RHTO_00397 (Acyl-CoA dehydrogenase) in Rhodotorula toruloides

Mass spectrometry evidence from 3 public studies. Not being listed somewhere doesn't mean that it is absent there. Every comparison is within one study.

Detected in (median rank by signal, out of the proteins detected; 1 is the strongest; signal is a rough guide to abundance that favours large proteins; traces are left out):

* cultured cells	#1000 of 2800 (3 studies, 790 to 1400)

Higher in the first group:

* Rhodotorula toruloides CBS 14 cells grown in batch bioreactor cultures under nitrogen limitation; xylose vs glucose as sole carbon source: 2.4x (n=3)
* Rhodotorula toruloides cells grown on xylose in batch bioreactors; 120 h stationary phase vs 48 h exponential phase: 2.9x (n=3)
* Rhodotorula toruloides cells grown on xylose in batch bioreactors; 168 h late stationary phase vs 48 h exponential phase: 3.1x (n=3)
* Rhodotorula toruloides CCT 7815 cells grown in batch bioreactors in chemically defined mineral medium; xylose vs glucose as carbon source, exponential phase: 5.6x (n=2)

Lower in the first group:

* Rhodotorula toruloides cells grown on xylose in batch bioreactors; adapted strain with 20 mmol/L H2O2 (171 h) vs parental strain without H2O2 (168 h), both in late stationary phase: 2.1x (n=3)